Title: Night versus day metabolites in wild-type mouse heart ventricles (ZT18 vs ZT6)

Ventricles from wild-type male mice were collected at two times of day. ZT6 falls in the middle of the light phase, when mice rest and fast; ZT18 falls in the middle of the dark phase, when they are active and eat. The comparison shows the normal day-night swing in cardiac metabolism, with fatty acid use expected to dominate during rest. Metabolites were measured with a targeted LC-MS/MS panel.

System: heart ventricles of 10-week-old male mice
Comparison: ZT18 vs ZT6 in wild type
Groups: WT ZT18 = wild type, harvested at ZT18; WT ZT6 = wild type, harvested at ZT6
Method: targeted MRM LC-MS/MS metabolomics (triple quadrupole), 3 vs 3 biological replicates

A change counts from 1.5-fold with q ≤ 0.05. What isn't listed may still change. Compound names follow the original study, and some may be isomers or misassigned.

Of 65 compounds compared, 3 were higher and 5 lower in “WT ZT18” than in “WT ZT6”.

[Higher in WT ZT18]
ADP: 14x, 3/3 agree; Proline: 2.2x, 3/3 agree; Methionine: 2.2x, 3/3 agree.

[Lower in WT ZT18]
CAR 16:0: 32x, 3/3 agree; Aspartic acid: 3.1x, 3/3 agree; Adenine: 2.8x, 3/3 agree; CAR 8:0: 2.6x, 3/3 agree; Arginine: 1.8x, 3/3 agree.

Palmitoylcarnitine (CAR 16:0) is far higher in the rest phase, in line with greater long-chain fatty acid oxidation while the animals fast. ADP is much higher at ZT18. Adenine nucleotides shift quickly after tissue harvest, so the size of that difference should be read with caution.